# Metabolites identified in a Lactobacillus johnsonii culture grown 72 h without bile acids

Lactobacillus johnsonii is a lactic acid bacterium that lives in the small intestine. It was grown for 72 hours in growth medium with no bile acids added, as the untreated reference in a study of how gut bacteria respond to bile acids. Compounds were named by matching tandem mass spectra to public spectral libraries.

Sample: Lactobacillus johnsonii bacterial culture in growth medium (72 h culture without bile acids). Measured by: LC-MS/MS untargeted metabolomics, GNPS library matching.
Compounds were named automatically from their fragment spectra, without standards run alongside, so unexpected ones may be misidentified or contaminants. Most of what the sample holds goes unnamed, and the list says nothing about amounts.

* Agmatine
* C10:0 N-Acyl arginine
* cyclo(Tyr-Pro)
* Indolelactic acid
* Phe-C6:0
* Tetrahydroharman-3-carboxylic acid

Indolelactic acid is a known tryptophan metabolite of lactobacilli, and agmatine is formed by decarboxylating arginine. N-acyl amino acids were matched as well: decanoyl-arginine and hexanoyl-phenylalanine. Tetrahydroharman-3-carboxylic acid forms when tryptophan condenses with acetaldehyde and is typical of fermented products.